## Glycine max GY3, Glycinin G3

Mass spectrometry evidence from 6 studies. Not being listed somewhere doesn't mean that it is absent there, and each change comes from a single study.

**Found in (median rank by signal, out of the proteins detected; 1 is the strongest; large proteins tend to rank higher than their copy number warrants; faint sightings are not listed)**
alternative protein food [rank 9 of 4300 (1 study)]
tofu [rank 7 of 1300 (1 study)]
seed [rank 14 of 1800 (2 studies, 12 to 15)]
tempeh (microbial community with Glycine max) [rank 11 of 1100 (1 study)]
miso (microbial community with Glycine max) [rank 20 of 1200 (1 study)]
soy milk [rank 10 of 160 (1 study)]
soy sauce (microbial community with Glycine max) [rank 17 of 67 (1 study)]

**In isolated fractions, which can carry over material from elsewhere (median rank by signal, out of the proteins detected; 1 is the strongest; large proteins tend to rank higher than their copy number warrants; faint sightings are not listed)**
seed, protein isolate [rank 10 of 220 (1 study)]